Soluble proteins of roots from aerated, hydroponically grown maize (Zea mays) (rows 1–382 of 1146)

Maize seedlings were grown for 14 days in aerated hydroponic culture, and their roots were homogenised. The soluble proteins left in the supernatant after high-speed centrifugation were analysed by label-free shotgun proteomics. These are the control plants of a hypoxia experiment, kept continuously supplied with air.

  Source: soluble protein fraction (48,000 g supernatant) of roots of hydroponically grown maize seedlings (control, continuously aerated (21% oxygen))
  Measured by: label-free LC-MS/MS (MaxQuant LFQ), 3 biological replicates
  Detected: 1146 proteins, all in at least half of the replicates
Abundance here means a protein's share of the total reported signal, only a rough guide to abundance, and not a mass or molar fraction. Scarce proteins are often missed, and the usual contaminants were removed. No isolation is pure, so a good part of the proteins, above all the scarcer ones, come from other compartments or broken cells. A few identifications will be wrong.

Id	Protein	Share (ppm)	Seen in
B6TM55	L-ascorbate peroxidase	22000	3/3
LOC100272913	Fructose-bisphosphate aldolase	18000	3/3
ZEAMMB73_Zm00001d037873	Elongation factor 1-alpha	17000	3/3
A0A804P4P3	CSD domain-containing protein	15000	3/3
SODCC.2	Superoxide dismutase [Cu-Zn] 4AP	12000	3/3
ZEAMMB73_Zm00001d022513	Elongation factor 1-beta	11000	3/3
B6SLX1	Chaperonin	11000	3/3
LOC100282222	Polyubiquitin 2	11000	3/3
LOC542505	Peroxidase	10000	3/3
B4FKI3	60S ribosomal protein L23a	10000	3/3
B4FAD1	S-adenosylmethionine synthase	9800	3/3
LOC100282351	60S ribosomal protein L12	9800	3/3
ZEAMMB73_Zm00001d030199	Peroxidase	9300	3/3
LOC100191612	60S ribosomal protein L6	8900	3/3
B6SNA6	Subtilisin-chymotrypsin inhibitor CI-1B	8800	3/3
LOC100285246	40S ribosomal protein S18	8700	3/3
A0A804LLZ6	SCP domain-containing protein	8400	3/3
A0A804UHX0	RRM domain-containing protein	8400	3/3
LOC100284319	Abscisic acid receptor PYR1	8200	3/3
LOC100283878	Actin-7	8100	3/3
LOC100273645	60S ribosomal protein L13	7800	3/3
C0HFD0	1,2-dihydroxy-3-keto-5-methylthiopentene dioxygenase	7500	3/3
ZEAMMB73_Zm00001d030691	60S ribosomal protein L2	7500	3/3
A0A804LSA4	RRM domain-containing protein	7300	3/3
LOC103654203	Putative subtilase family protein	7100	3/3
B4FHG3	Peroxidase	7000	3/3
RPS8	Small ribosomal subunit protein eS8	6900	3/3
RPS21	Small ribosomal subunit protein eS21	6800	3/3
B6TG61	40S ribosomal protein S16	6600	3/3
PER66	Peroxidase 66	6500	3/3
RPS28	Small ribosomal subunit protein eS28	6100	3/3
TIF5A	Eukaryotic translation initiation factor 5A	5800	3/3
TCTP	Translationally-controlled tumor protein homolog	5700	3/3
GAPC2	Glyceraldehyde-3-phosphate dehydrogenase 2, cytosolic	5600	3/3
ndpk1	Nucleoside diphosphate kinase 1	5500	3/3
A0A1D6M5V0	60S ribosomal protein L36	5500	3/3
LOC100274579	Phosphoglycerate kinase	5400	3/3
CALM1	Calmodulin	5300	3/3
B6U0S1	Elongation factor 2	5200	3/3
ZEAMMB73_Zm00001d030701	Ribose-5-phosphate isomerase	5200	3/3
LOC100193733	Peroxidase	5000	3/3
ENO1	Enolase 1	4900	3/3
SODCC.1	Superoxide dismutase [Cu-Zn] 2	4900	3/3
rps4	40S ribosomal protein S4	4800	3/3
CYP	Peptidyl-prolyl cis-trans isomerase	4700	3/3
B4FRJ1	Malate dehydrogenase	4600	3/3
LOC100382075	60S ribosomal protein L4-1	4600	3/3
B4FP25	40S ribosomal protein S19	4500	3/3
ZEAMMB73_Zm00001d051392	Glutathione peroxidase	4400	3/3
B4FDT0	40S ribosomal protein S20	4400	3/3
PRO5/PRO4	Profilin-5	4200	3/3
LOC542641	40S ribosomal protein S24	4200	3/3
LOC100282324	S-adenosylmethionine synthase	4200	3/3
ZEAMMB73_Zm00001d045000	40S ribosomal protein S17-4	4100	3/3
B6SX33	40S ribosomal protein S25	4100	3/3
LOC100216869	40S ribosomal protein S15	4000	3/3
ZEAMMB73_Zm00001d046583	Small ribosomal subunit protein uS11z	3900	3/3
B4FFZ7	60S ribosomal protein L32-1	3800	3/3
UBF9	Ubiquitin-ribosomal protein eS31 fusion protein	3800	3/3
PER1	Peroxidase 1	3700	3/3
B4FXX2	60S ribosomal protein L34	3700	2/3
ZEAMMB73_Zm00001d028426	40S ribosomal protein S20-1	3600	3/3
P40280	Histone H2A	3500	3/3
A0A804UCW3	Nitrile-specifier protein 5	3500	3/3
B6T769	60S ribosomal protein L7a	3500	3/3
LOC100285569	STI1 domain-containing protein	3400	3/3
RPP2A	Large ribosomal subunit protein P2A	3400	2/3
rps6-1	40S ribosomal protein S6	3400	3/3
A0A804LS44	5-methyltetrahydropteroyltriglutamate--homocysteine S-methyltransferase	3400	3/3
A0A096RRR4	60S ribosomal protein L3-1	3300	3/3
B7ZZ42	Heat shock 70 kDa protein 3	3300	3/3
LOC100193174	10 kDa chaperonin	3300	3/3
B4FNT1	Elongation factor 1-beta	3200	3/3
B4FEE3	60S ribosomal protein L27	3200	3/3
B4G1P4	GTP-binding nuclear protein	3200	3/3
A0A804LV79	superoxide dismutase	3200	3/3
Q08062	Malate dehydrogenase, cytoplasmic	3200	3/3
P12863	Triosephosphate isomerase, cytosolic	3000	3/3
RPS13	Small ribosomal subunit protein uS15	3000	3/3
GS1-5	Glutamine synthetase root isozyme 5	3000	3/3
Q43261	Histone H2B.3	3000	3/3
B4FCL6	60S ribosomal protein L21	3000	3/3
LOC100280580	Membrane steroid-binding protein 1	2900	3/3
LOC100273341	40S ribosomal protein S18	2900	3/3
B4FBY5	40S ribosomal protein S23	2900	3/3
C0PHR4	Adenosylhomocysteinase	2900	3/3
B4FAM6	60S ribosomal protein L13a-1	2800	3/3
B4FHX3	60S ribosomal protein L23	2800	3/3
LOC541990	Glutathione transferase	2800	3/3
LOC100192117	Pathogenesis-related protein 10	2800	3/3
ZEAMMB73_Zm00001d003081	Glutaredoxin homolog1	2800	3/3
B6TJ93	30S ribosomal protein S8, chloroplastic	2700	3/3
RPL10	Large ribosomal subunit protein uL16	2700	3/3
B6SIP4	40S ribosomal protein S26	2600	3/3
LOC100284180	40S ribosomal protein S24	2600	3/3
A0A1D6N4X3	60S ribosomal protein L5-1 homolog a	2600	3/3
LOC100286357	60S ribosomal protein L27a-3	2600	3/3
B4FYR2	60S ribosomal protein L28	2500	3/3
ZEAMMB73_Zm00001d003672	40S ribosomal protein S10-1	2400	3/3
RPL17	Large ribosomal subunit protein uL22	2400	3/3
A0A804RF93	dihydrolipoyllysine-residue succinyltransferase	2400	3/3
FRK2	Fructokinase-2	2300	3/3
GAPC1	Glyceraldehyde-3-phosphate dehydrogenase 1, cytosolic	2300	3/3
LOC100282330	60S ribosomal protein L7-1	2300	3/3
CCP2	Cysteine proteinase 2	2300	3/3
LOC100283392	Glutaredoxin-dependent peroxiredoxin	2300	3/3
B4FL64	Ribosomal protein L19	2300	3/3
LOC542115	Lactoylglutathione lyase	2300	3/3
C0P848	Formate dehydrogenase, mitochondrial	2200	3/3
ZEAMMB73_Zm00001d047477	Nascent polypeptide-associated complex alpha subunit-like protein	2200	3/3
ZEAMMB73_Zm00001d030895	adenine phosphoribosyltransferase	2200	3/3
B4FCK9	60S ribosomal protein L22-2	2200	3/3
TUBA2/TUBA1	Tubulin alpha-2 chain	2200	3/3
ZEAMMB73_Zm00001d009488	ATP synthase subunit beta	2100	3/3
LOC100283284	Cysteine protease 1	2100	3/3
atp1-a2	ATP synthase subunit alpha	2100	3/3
LOC100283145	Glycine-rich RNA-binding protein RZ1A	2100	3/3
P08440	Fructose-bisphosphate aldolase, cytoplasmic isozyme	2100	3/3
RPS11	Small ribosomal subunit protein uS17	2100	3/3
BX9	DIMBOA UDP-glucosyltransferase BX9	2100	3/3
ZEAMMB73_Zm00001d007824	60S ribosomal protein L4-1	2000	3/3
B6SIA2	40S ribosomal protein S26	2000	3/3
B4FAQ9	DREPP4 protein	2000	3/3
GRF1	14-3-3-like protein GF14-6	2000	3/3
C0HHU2	Phosphoglycerate mutase (2,3-diphosphoglycerate-independent)	1900	3/3
CPN60II	Chaperonin CPN60-2, mitochondrial	1900	3/3
A0A804LIP7	40S ribosomal protein S7	1900	3/3
LOC100272927	Inorganic diphosphatase	1900	3/3
C0HFM4	60S ribosomal protein L13a-1	1900	3/3
LOC542713	Ferredoxin--NADP reductase, chloroplastic	1900	3/3
A0A804M977	Aspergillus nuclease S1	1800	2/3
ZEAMMB73_Zm00001d053983	Putative ATP synthase 24 kDa subunit mitochondrial	1800	3/3
RP-P0	Large ribosomal subunit protein uL10	1800	3/3
LOC100281999	Peptide-methionine (R)-S-oxide reductase	1800	3/3
LOC100193362	Acyl-CoA-binding protein	1800	3/3
ENO2	Enolase 2	1800	3/3
LOC100282946	40S ribosomal protein S30	1800	3/3
mbd105	Brain acid soluble protein 1	1700	3/3
SUS1	Sucrose synthase 2	1700	3/3
A0A804Q6H8	S5 DRBM domain-containing protein	1700	3/3
LOC103625729	DPP6 N-terminal domain-like protein	1700	3/3
IDI2	Methylthioribose-1-phosphate isomerase	1700	3/3
ZEAMMB73_Zm00001d021445	60S ribosomal protein L14-1	1700	3/3
B6TB97	40S ribosomal protein S3	1700	3/3
pis7	Protease inhibitor	1700	3/3
BIPE2/BIPE3	Luminal-binding protein 2	1700	3/3
Q9ZT66	Endo-1,3;1,4-beta-D-glucanase	1700	3/3
A0A804PXM9	Large ribosomal subunit protein uL15/eL18 domain-containing protein	1700	3/3
LOC100273283	Peroxidase	1700	3/3
ZEAMMB73_Zm00001d054089	Putative TCP-1/cpn60 chaperonin family protein isoform 1	1700	3/3
B4FS90	Cysteine protease 1	1700	3/3
PDI	Protein disulfide-isomerase	1700	3/3
LOC100384174	Adenylate kinase	1600	3/3
GAPC3	Glyceraldehyde-3-phosphate dehydrogenase 3, cytosolic	1600	3/3
B6SX73	60S ribosomal protein L35	1600	3/3
RPP1A	Large ribosomal subunit protein P1	1600	3/3
A0A804PA43	TRASH domain-containing protein	1600	3/3
ZEAMMB73_Zm00001d013076	60S ribosomal protein L4-1	1600	3/3
B4FVH1	Malate dehydrogenase	1600	3/3
C4J4W3	Hsp70-Hsp90 organizing protein 3	1500	3/3
C0HHC4	Nucleoside diphosphate kinase	1500	3/3
B6SIS5	Ribosomal protein	1500	3/3
ZEAMMB73_Zm00001d046682	Glutaredoxin-dependent peroxiredoxin	1500	3/3
B4G031	L-ascorbate peroxidase	1500	3/3
ZEAMMB73_Zm00001d031344	Induced stolen tip protein TUB8	1500	3/3
A0A804Q6Z7	Calreticulin	1400	3/3
ZEAMMB73_Zm00001d031621	5-methylthioadenosine/S-adenosylhomocysteine nucleosidase 2	1400	3/3
B4F848	20 kDa chaperonin chloroplastic	1400	3/3
B4FRC9	Transaldolase	1400	3/3
ZEAMMB73_Zm00001d022457	Peroxidase	1400	3/3
LOC103645835	Peroxidase	1400	3/3
LOC100283846	CBS domain protein	1400	3/3
ZEAMMB73_Zm00001d035901	60S ribosomal protein L9	1400	3/3
ZBP14	14 kDa zinc-binding protein	1400	3/3
A0A804Q5N4	MD-2-related lipid-recognition domain-containing protein	1300	3/3
Q7SIC9	Transketolase, chloroplastic	1300	3/3
PAL1	Phenylalanine/tyrosine ammonia-lyase	1300	3/3
A0A804QYV6	60S ribosomal protein L13	1300	3/3
A0A1D6FI07	Dihydrolipoyl dehydrogenase	1300	3/3
LOC100501585	Monodehydroascorbate reductase homolog1	1300	3/3
PER42	Peroxidase 42	1300	3/3
PER70	Peroxidase 70	1300	3/3
A0A804MAH4	Uncharacterized protein	1300	3/3
LOC100216593	Eukaryotic translation initiation factor 3 subunit B	1300	3/3
ZEAMMB73_Zm00001d053800	Glycine cleavage system H protein	1200	3/3
B4FMB3	Ribosomal protein L15	1200	2/3
B4FAV3	40S ribosomal protein S3a	1200	3/3
HMGIY2	HMG-Y-related protein A	1200	3/3
ZEAMMB73_Zm00001d035095	Calmodulin	1200	3/3
ZEAMMB73_Zm	Malate dehydrogenase	1200	3/3
A0A804PHG2	40S ribosomal protein S24	1200	3/3
DHAR3	Dehydroascorbate reductase	1200	3/3
ADF3	Actin-depolymerizing factor 3	1200	3/3
B4FZU9	Dihydrothymine dehydrogenase	1200	3/3
LOC100283919	4-hydroxy-4-methyl-2-oxoglutarate aldolase	1200	3/3
LOC541781	Acetyltransferase component of pyruvate dehydrogenase complex	1200	3/3
ZEAMMB73_Zm00001d002899	Peroxidase	1100	3/3
ZEAMMB73_Zm00001d016185	Peroxidase	1100	3/3
B6UAK0	Probable 6-phosphogluconolactonase	1100	3/3
RAB15	Glycine-rich RNA-binding, abscisic acid-inducible protein	1100	2/3
B8A043	KH domain-containing protein	1100	3/3
LOC100279940	Eukaryotic aspartyl protease family protein	1100	3/3
LOC100280060	Glutathione peroxidase	1100	3/3
LOC100273935	Germin-like protein	1100	3/3
LOC103646262	Eukaryotic translation initiation factor isoform 4G-2	1100	3/3
P30792	2,3-bisphosphoglycerate-independent phosphoglycerate mutase	1100	3/3
LOC103647533	Heat shock protein 90-2	1100	3/3
LOC100272302	Inorganic diphosphatase	1100	3/3
LOC100281129	60S ribosomal protein L28-1	1100	3/3
A0A1D6EAC4	L-ascorbate peroxidase	1100	3/3
B4G039	UDP-arabinopyranose mutase	1100	3/3
LOC100281701	RuBisCO large subunit-binding protein subunit alpha	1100	3/3
A0A804PRF8	Beta-hexosaminidase	1000	3/3
LOC100273729	SOUL heme-binding family protein	1000	3/3
B6T595	60S ribosomal protein L17	1000	3/3
LOC100276755	Stress-response A/B barrel domain-containing protein UP3	1000	3/3
LOC100282864	Copper chaperone	1000	3/3
ZEAMMB73_Zm00001d013223	Aspartate-semialdehyde dehydrogenase	1000	3/3
ZEAMMB73_Zm00001d020903	Fasciclin-like arabinogalactan protein 7	990	3/3
LOC100272870	Acidic endochitinase	990	3/3
PDIL2-1	Protein disulfide-isomerase	980	3/3
LOC100286120	60S ribosomal protein L31	980	3/3
ZEAMMB73_Zm00001d009774	Nucleoside diphosphate kinase	980	3/3
B4FQK0	Monodehydroascorbate reductase 5 mitochondrial	980	3/3
LOC100283329	Succinate--CoA ligase	970	3/3
B4FAD9	UTP--glucose-1-phosphate uridylyltransferase	970	3/3
P80608	Cysteine synthase	970	3/3
B6T7G7	Elongation factor 1-gamma 3	970	3/3
B6T8U0	Plasminogen activator inhibitor 1 RNA-binding protein	960	3/3
B4FR61	Glutamine synthetase	960	3/3
LOC100273860	Glutaredoxin-dependent peroxiredoxin	950	3/3
ZEAMMB73_Zm00001d017271	Adenosine kinase	940	3/3
A0A804P5Q4	Hsp70-interacting protein N-terminal domain-containing protein	940	3/3
LOC100285577	Peroxidase	940	3/3
ZEAMMB73_Zm00001d006036	Heat shock 70 kDa protein 9 mitochondrial	920	3/3
LOC100273454	PKS_ER domain-containing protein	920	3/3
A0A804M0L0	Methyl binding domain 115	920	3/3
SUMO1a	Small ubiquitin-related modifier	910	3/3
ZEAMMB73_Zm00001d032760	60S ribosomal protein L21-1	910	3/3
LOC100192580	Eukaryotic translation initiation factor 3 subunit G	890	3/3
gCC	Cysteine proteinase inhibitor	890	3/3
LOC100193447	UDP-glucuronate decarboxylase	880	3/3
A0A804NLI1	6-phosphogluconate dehydrogenase, decarboxylating	880	3/3
nfa104	Nucleosome/chromatin assembly factor A	870	3/3
COMT	Caffeic acid 3-O-methyltransferase	860	3/3
A0A804MUL1	Protein disulfide-isomerase	860	3/3
FRK1	Fructokinase-1	860	3/3
LOC100272829	Cysteine synthase	860	3/3
A0A804NMH3	Aconitate hydratase	850	3/3
A0A804M9C0	Insect resistance3	850	2/3
C0P4T2	Patellin-1	840	3/3
LOC100283380	Elongation factor 1-delta 1	840	3/3
A0A804R4K2	Vacuolar proton pump subunit B	830	3/3
A0A804RCB1	Small ribosomal subunit protein uS2	830	3/3
ZEAMMB73_Zm00001d005276	Polyadenylate-binding protein	830	3/3
LOC103649684	NADH-cytochrome b5 reductase	820	3/3
B4FQQ1	Reactive Intermediate Deaminase A chloroplastic	820	3/3
ZEAMMB73_Zm00001d049234	Serine hydroxymethyltransferase	820	3/3
LOC100280585	Guanine nucleotide-binding protein beta subunit-like protein	820	3/3
LOC100286342	Proteasome subunit beta	810	3/3
ZEAMMB73_Zm00001d025059	Germin-like protein	810	3/3
B4FH55	Histone H2A	800	2/3
A0A804Q2B4	Programmed cell death protein 5	800	3/3
LOC100191224	Proteasome subunit alpha type	800	3/3
LOC103648258	Eukaryotic translation initiation factor 3 subunit I	800	3/3
LOC100283546	Proteasome subunit alpha type	790	3/3
LOC100191804	EF-hand domain-containing protein	790	3/3
LOC100382880	Cell division cycle protein 48	780	3/3
B4FAD4	Isocitrate dehydrogenase	770	3/3
SODA.3	Superoxide dismutase [Mn] 3.4, mitochondrial	770	3/3
A0A1D6GMN4	Heat shock 70 kDa protein	770	3/3
ZEAMMB73_Zm00001d031825	ATP synthase subunit d, mitochondrial	760	3/3
LSM3	U6 snRNA-associated Sm-like protein LSm3	760	3/3
LOC100283433	Cysteine protease5	760	3/3
ZEAMMB73_Zm00001d021999	Nuclear transport factor 2 (NTF2) family protein with RNA binding (RRM-RBD-RNP motifs) domain	760	3/3
LOC100279524	THO complex subunit 4	760	3/3
LOC100285268	60S ribosomal protein L26-1	750	3/3
B6TFN1	NAD(P)H dehydrogenase (quinone)	750	3/3
A0A804LX52	Co-chaperone protein p23	750	3/3
LOC100284021	U6 snRNA-associated Sm-like protein LSm8	740	3/3
A0A804R2U0	Ubiquitin receptor RAD23	730	3/3
A0A804P3H0	DNA damage-inducible protein 1	720	3/3
B6T9P0	UDP-glucose 6-dehydrogenase	720	3/3
ZEAMMB73_Zm00001d006439	ATP synthase subunit delta', mitochondrial	710	3/3
Q9ZQX9	40S ribosomal protein S27	710	3/3
ZEAMMB73_Zm00001d033468	Lactoylglutathione lyase / glyoxalase I family protein	710	3/3
LOC100272828	Nucleic acid-binding OB-fold-like protein	710	3/3
TUBB7	Tubulin beta-7 chain	700	3/3
LOC100284350	Macrophage migration inhibitory factor	690	3/3
ZEAMMB73_Zm00001d049230	SKP1-like protein	690	3/3
LOC100284817	Phosphoserine aminotransferase	690	3/3
ZEAMMB73_Zm00001d013428	Phosphoglucomutase, cytoplasmic 1	690	3/3
A0A804RDN1	Peroxidase	690	3/3
LOC100285226	14-3-3-like protein	680	3/3
A0A804MJQ0	glucan endo-1,3-beta-D-glucosidase	680	3/3
B6THU9	Peroxidase	680	3/3
ZEAMMB73_Zm00001d018370	Leucine aminopeptidase 2 chloroplastic	670	3/3
LOC103645840	D-3-phosphoglycerate dehydrogenase	670	3/3
B4FRC6	Peptidase A1 domain-containing protein	670	3/3
ZEAMMB73_Zm00001d030346	Hsp20/alpha crystallin family protein	670	3/3
LOC542153	Protein-serine/threonine phosphatase	670	3/3
ZEAMMB73_Zm00001d028887	Nicotianamine synthase9	660	3/3
C0PKD9	Chaperonin10	660	3/3
LOC100284136	Peptidyl-prolyl cis-trans isomerase	660	3/3
LOC100192878	60S ribosomal protein L18	660	3/3
ZEAMMB73_Zm00001d008377	Putative alcohol dehydrogenase superfamily protein	650	3/3
LOC103650330	Beta-glucosidase 17	640	3/3
A0A1D6K433	Peroxidase	640	3/3
LOC100282681	Chaperonin	640	3/3
Q9ZQY3	Pyruvate dehydrogenase E1 component subunit beta	630	3/3
LOC100280528	OB-fold nucleic acid binding domain containing protein	630	3/3
ZEAMMB73_Zm00001d035761	Peptidyl-prolyl cis-trans isomerase	620	3/3
LOC100192110	Ribonuclease 1	620	3/3
A0A804PZ97	FAS1 domain-containing protein	620	3/3
A0A804LYW0	RRM domain-containing protein	620	3/3
A0A804RQW4	S-methyl-5-thioribose kinase	620	3/3
ZEAMMB73_Zm00001d041119	Uncharacterized protein	620	3/3
A0A804Q0S7	Patellin-5	610	3/3
LOC100382082	Glucose/Sorbosone dehydrogenase domain-containing protein	610	3/3
A0A804RI52	Nuclear transport factor 2 (NTF2) family protein with RNA binding (RRM-RBD-RNP motifs) domain	610	3/3
LOC100282986	Multiple organellar RNA editing factor 8 chloroplastic/mitochondrial	610	3/3
LOC100125656	PL3K2	610	3/3
H4/H4C7	Histone H4.3	600	3/3
B6TK17	DREPP2 protein	600	3/3
ZEAMMB73_Zm00001d027558	Aconitate hydratase	600	3/3
B4F989	Actin-7	590	3/3
LOC100284286	Succinate--CoA ligase	590	3/3
A0A804M0M3	Chaperone protein dnaJ 3	580	3/3
A0A804PJS0	HMA domain-containing protein	580	3/3
DHAR1	Dehydroascorbate reductase	580	3/3
K7TSX2	Double Clp-N motif-containing P-loop nucleoside triphosphate hydrolase superfamily protein	570	3/3
LOC542217	Alpha-mannosidase	570	3/3
A0A804M7G3	Elongation factor Tu	560	3/3
ZEAMMB73_Zm00001d026642	DNA binding activity3	560	3/3
ZEAMMB73_Zm00001d038327	Pi starvation-induced protein	560	3/3
B4FZN6	40S ribosomal protein S7	560	3/3
ZEAMMB73_Zm00001d008619	Triose phosphate isomerase3	560	3/3
ZEAMMB73_Zm00001d044575	Alpha/beta-Hydrolases superfamily protein	560	3/3
B4FGL9	60S ribosomal protein L11-1	560	3/3
B4FV48	Cysteine proteinase inhibitor	560	3/3
ZEAMMB73_Zm00001d028692	IN2-1 protein	560	3/3
A0A804UEF5	protein-serine/threonine phosphatase	560	3/3
ZEAMMB73_Zm00001d050610	Nuclear transport factor 2 (NTF2) family protein with RNA binding (RRM-RBD-RNP motifs) domain	550	3/3
LOC100282124	Peroxidase	550	3/3
B4FYD7	Nuclear pore complex protein NUP50A	550	3/3
CAT1	Catalase isozyme 1	540	3/3
ZEAMMB73_Zm00001d036401	Endoplasmin-like protein	540	3/3
ZEAMMB73_Zm00001d005812	Chaperonin	530	3/3
GST4	Glutathione S-transferase 4	530	3/3
LOC100279740	Ubiquitin-conjugating enzyme E2 variant 1C	530	3/3
ZEAMMB73_Zm00001d005391	Cysteine proteinases superfamily protein	530	3/3
B4FRJ7	Fumarylacetoacetate (FAA) hydrolase family	530	3/3
ZEAMMB73_Zm00001d002853	Putative beta-D-xylosidase 6	520	3/3
ZEAMMB73_Zm00001d034665	NAD-dependent epimerase/dehydratase	520	3/3
A0A804Q9A6	C2 domain-containing protein	520	3/3
LOC100282706	Proteasome subunit alpha type	520	3/3
ZEAMMB73_Zm00001d017985	Pyruvate dehydrogenase E1 component subunit alpha	510	3/3
ZEAMMB73_Zm00001d035937	Chaperonin 60 subunit beta 2 chloroplastic	510	3/3
ZEAMMB73_Zm00001d009638	Ketol-acid reductoisomerase	500	3/3
A0A804RDF2	Nucleoside diphosphate kinase 1	500	3/3
LOC100282212	Prefoldin subunit 1	500	3/3
GST1	Glutathione S-transferase 1	500	3/3
A0A804LD41	Uncharacterized protein	500	3/3
LOC100285313	Glycine-rich RNA-binding protein 7	500	3/3
B6T969	Proteasome subunit alpha type	490	3/3
A0A804P6X5	Small ribosomal subunit protein uS5	490	3/3
ZEAMMB73_Zm00001d011526	Ribokinase	490	3/3
A0A804R454	RRM domain-containing protein	490	3/3
ZEAMMB73_Zm00001d031657	Purple acid phosphatase	480	3/3
A0A1D6I695	Peroxidase	480	3/3
LOC100274292	Hydroxyproline-rich glycoprotein family protein	480	3/3
Q9FQC5	Glutathione transferase	480	3/3
LOC100274379	Hydroxyproline-rich glycoprotein family protein	480	3/3
B4FGG1	40S ribosomal protein S8	480	3/3
LOC100193740	L-ascorbate peroxidase	480	2/3
LOC100191824	Cupredoxin superfamily protein	470	3/3
B4FNF9	Putative aldo-keto reductase 4	460	3/3
A0A804ULF5	RRM domain-containing protein	460	3/3
K7VKP3	Putative SAP DNA-binding domain family protein isoform 1	460	3/3
B6UEL1	Germin-like protein	460	3/3
LOC100280293	Heterogeneous nuclear ribonucleoprotein 1	460	3/3
B8A1M2	DUF953 domain-containing protein	460	3/3

The most abundant proteins include antioxidant enzymes such as ascorbate peroxidase, Cu/Zn superoxide dismutases, glutathione peroxidase and several class III peroxidases, alongside glycolytic enzymes, translation elongation factors and many ribosomal proteins. Ribosomal proteins stay in the supernatant because a 48,000 g spin does not pellet ribosomes efficiently. This is a crude soluble extract and not a purified cytosol.